Dnajb1, DnaJ (Hsp40) homolog, subfamily B, member 1 (Predicted), isoform CRA_b in Rattus norvegicus

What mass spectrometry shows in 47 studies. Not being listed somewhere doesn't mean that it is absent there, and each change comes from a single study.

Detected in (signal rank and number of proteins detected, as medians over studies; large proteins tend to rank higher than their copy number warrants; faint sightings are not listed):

- spermatids — #760 of 4200 (1 study)
- medial prefrontal cortex — #800 of 4500 (1 study)
- spermatocytes — #950 of 4300 (1 study)
- trigeminal ganglion — #1200 of 4800 (1 study)
- testis — #1200 of 4400 (2 studies, 1100 to 1400)
- neurointermediate lobe of pituitary — #1700 of 7400 (2 studies, 1500 to 1900)
- heart primordium — #1700 of 7200 (1 study)
- cultured neuronal cells — #1700 of 6300 (1 study)
- primitive heart tube — #1900 of 7100 (1 study)
- PC12 cells — #1400 of 3700 (2 studies, 940 to 1900)
- astrocytes — #1400 of 3700 (1 study)
- hippocampus — #2000 of 5200 (6 studies, 810 to 3100)
- frontal cortex — #2100 of 5800 (2 studies, 1900 to 2400)
- NR8383 cells — #2200 of 6000 (1 study)
- cardiomyocytes — #2100 of 4700 (2 studies, 2000 to 2100)
- INS-1 cells — #2200 of 5000 (1 study)
- cerebellum molecular layer — #2200 of 5100 (1 study)
- INS-1E cells — #3100 of 10000 (1 study)
- Sertoli cells — #2100 of 4400 (1 study)
- liver — #2000 of 4300 (4 studies, 2000 to 2700)
- cortical neurons — #2200 of 4700 (1 study)
- cerebellar white matter — #2400 of 4900 (1 study)
- lung — #3000 of 7600 (2 studies, 2800 to 3100)
- spinal cord — #2800 of 6700 (2 studies, 1900 to 3600)
- thymus — #2100 of 3800 (1 study)
- cerebral cortex — #2200 of 3900 (1 study)
- kidney — #3200 of 7300 (3 studies, 3100 to 3200)
- heart — #2800 of 5700 (2 studies, 2600 to 3100)
- brain — #2200 of 3300 (3 studies, 1600 to 3300)
- prostate — #2300 of 3900 (1 study)
- RCS cells — #2200 of 3400 (1 study)
- bone marrow mesenchymal stromal cells — #3500 of 7300 (1 study)
- medial amygdala — #3000 of 4500 (1 study)
- glomerulus — #3600 of 6200 (1 study)
- left atrium — #3600 of 5600 (1 study)
- right atrium — #3600 of 5700 (1 study)
- kidney tubules — #4100 of 5900 (1 study)

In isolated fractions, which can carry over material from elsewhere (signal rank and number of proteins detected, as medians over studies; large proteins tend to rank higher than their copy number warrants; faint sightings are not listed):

- brain, synaptic vesicles — #850 of 3200 (1 study)
- frontal cortex, synaptosomes — #1800 of 6700 (1 study)
- INS-1E cells, cytoplasm — #2000 of 6800 (1 study)

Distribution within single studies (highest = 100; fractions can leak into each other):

- testis 100, lung 25, kidney 21, skeletal muscle 8
- tumor cell spheroids 100, angiotumoroids 56, microvascular fragment spheroids 42
- fractions of INS-1E cells: cytoplasm 100, nucleus 53, whole 51, membranes 19

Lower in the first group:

- rat RCS chondrosarcoma cells | Torin1 vs untreated, wild type | 1.5x (n=4)
- rat RCS chondrosarcoma cells | Torin1 vs untreated, Fam134a/b/c triple knockout | 1.5x (n=4)

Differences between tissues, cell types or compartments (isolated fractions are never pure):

- Rattus norvegicus INS-1E cells | membrane fraction vs total lysate | 3.3x lower (n=3)
- Rattus norvegicus | testis vs kidney | 5x higher (n=4)